5567423 (Phosphoglycerate mutase), Aedes aegypti

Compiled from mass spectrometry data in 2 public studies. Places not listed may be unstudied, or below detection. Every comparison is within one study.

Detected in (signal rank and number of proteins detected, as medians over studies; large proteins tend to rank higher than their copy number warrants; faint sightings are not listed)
- Aag-2 cells; rank 190 of 1400 (1 study)
- testis (Aedes aegypti with Wolbachia pipientis); rank 300 of 2400 (1 study)
- Aag-2 cells (Aedes aegypti with Chikungunya virus); rank 430 of 1300 (1 study)
- embryo (Aedes aegypti with Wolbachia pipientis); rank 590 of 1000 (1 study)

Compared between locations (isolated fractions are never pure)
- early embryo vs testis — Aedes aegypti — 3-fold lower (n=3)